## Lipid differences between mouse bone marrow-derived and resident peritoneal macrophages (negative-ion mode)

This comparison sets macrophages differentiated in culture from mouse bone marrow against resident macrophages taken directly from the peritoneal cavity, using untargeted reversed-phase lipidomics in negative-ion mode. The two groups differ both in origin and in environment: one was cultured in medium and the other was freshly isolated from tissue.

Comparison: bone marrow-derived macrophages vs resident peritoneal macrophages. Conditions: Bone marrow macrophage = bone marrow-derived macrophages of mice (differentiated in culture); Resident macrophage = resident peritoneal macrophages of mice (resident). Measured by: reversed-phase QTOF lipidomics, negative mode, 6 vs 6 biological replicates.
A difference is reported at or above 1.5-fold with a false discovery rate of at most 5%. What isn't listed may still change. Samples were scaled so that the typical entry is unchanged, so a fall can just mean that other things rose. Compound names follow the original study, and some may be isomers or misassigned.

Of 61 compounds compared, 18 were higher and 8 lower in “Bone marrow macrophage” than in “Resident macrophage”.

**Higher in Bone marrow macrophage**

| Molecule | Fold change | Replicates agreeing | q |
| --- | --- | --- | --- |
| Arachidonic acid | 7.1× | 6/6 | 1e-11 |
| Nervonic acid | 4.6× | 6/6 | 1e-11 |
| GlcCer 40:1;O2 | 4.2× | 6/6 | 9e-16 |
| Cer 40:1;O2 | 4.1× | 6/6 | 3e-13 |
| PE O-34:2 or PE P-34:1 | 3.2× | 6/6 | 2e-15 |
| Cer 42:1;O2 | 3.2× | 6/6 | 7e-12 |
| SM 40:1;O2 | 3.2× | 6/6 | 6e-08 |
| PC P-38:3 or PC O-38:4 | 2.6× | 6/6 | 2e-13 |
| SM 42:1;O2 | 2.5× | 6/6 | 6e-14 |
| PE O-40:6 or PE P-40:5 | 2.3× | 6/6 | 4e-14 |
| Cer 41:1;O2 | 2.3× | 6/6 | 5e-09 |
| PE O-36:2 or PE P-36:1 | 2× | 6/6 | 7e-11 |
| PC P-38:4 or PC O-38:5 | 2× | 6/6 | 7e-12 |
| PC 32:1 | 2× | 6/6 | 1e-09 |
| GlcCer 42:1;O2 | 1.9× | 6/6 | 7e-13 |
| FA 24:0 | 1.8× | 6/6 | 0.01 |
| PE O-38:6 | 1.7× | 6/6 | 6e-10 |
| Cer 36:1;O2 | 1.7× | 6/6 | 5e-07 |

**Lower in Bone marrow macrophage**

| Compound | Fold change | Replicates agreeing | q |
| --- | --- | --- | --- |
| PC 38:3 | 7.6× | 6/6 | 2e-15 |
| PC 34:2 | 6.9× | 6/6 | 2e-15 |
| PC 36:3 | 6.7× | 6/6 | 4e-16 |
| LPC 18:0 | 6.5× | 6/6 | 3e-14 |
| LPC 16:0 | 5.4× | 6/6 | 7e-13 |
| SM 34:2;O2 | 4.7× | 6/6 | 8e-14 |
| PE 36:2 | 4.6× | 6/6 | 3e-16 |
| PC 36:2 | 2.7× | 6/6 | 8e-14 |

Bone marrow-derived macrophages show more free arachidonic and nervonic acid and more 40:1 and 42:1 ceramides, glucosylceramides and sphingomyelins. Several diacyl PCs (34:2, 36:2, 36:3, 38:3), PE 36:2 and lysophosphatidylcholines are lower. As with any comparison of cultured and freshly isolated cells, medium composition probably contributes to these differences.